**Mus musculus P2ry10b, Putative P2Y purinoceptor 10**

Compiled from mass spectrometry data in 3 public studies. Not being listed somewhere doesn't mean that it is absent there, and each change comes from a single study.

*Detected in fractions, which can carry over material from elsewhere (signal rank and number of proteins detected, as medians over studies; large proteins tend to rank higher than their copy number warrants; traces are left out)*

- M1 myeloid leukemia cells, cell surface; #200 of 800 (1 study)

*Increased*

- matrix vesicles isolated from extracellular matrix of MC3T3-E1 mouse osteoblast cultures | day 21 vs day 7 of osteogenic differentiation | 1.4x (n=3)

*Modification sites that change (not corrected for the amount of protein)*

- S213 phosphorylation (Q8BY68): quiescent primary lung fibroblasts from mice, grown to confluence in culture | 32 °C vs 37 °C, both in 350 mOsm/l medium | 1.4x higher (n=2)